== Leishmania donovani LDBPK_290640 – ATP-binding cassette protein subfamily A, member 10, putative ==

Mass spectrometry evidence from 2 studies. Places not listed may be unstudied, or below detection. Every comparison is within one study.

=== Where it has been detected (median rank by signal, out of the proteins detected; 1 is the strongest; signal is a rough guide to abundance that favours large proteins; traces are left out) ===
cultured cells: #820 of 5800 (2 studies, 540 to 1100)

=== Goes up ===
Leishmania donovani ornithine decarboxylase deletion (del-odc) promastigotes; 24 h putrescine starvation vs putrescine-supplemented 0 h: 2.3-fold (n=3)
Leishmania donovani ornithine decarboxylase deletion (del-odc) promastigotes; 48 h putrescine starvation vs putrescine-supplemented 0 h: 1.9-fold (n=3)
Leishmania donovani spermidine synthase deletion (del-spdsyn) promastigotes; 24 h spermidine starvation vs spermidine-supplemented 0 h: 1.9-fold (n=3)
Leishmania donovani spermidine synthase deletion (del-spdsyn) promastigotes; 48 h spermidine starvation vs spermidine-supplemented 0 h: 2.3-fold (n=3)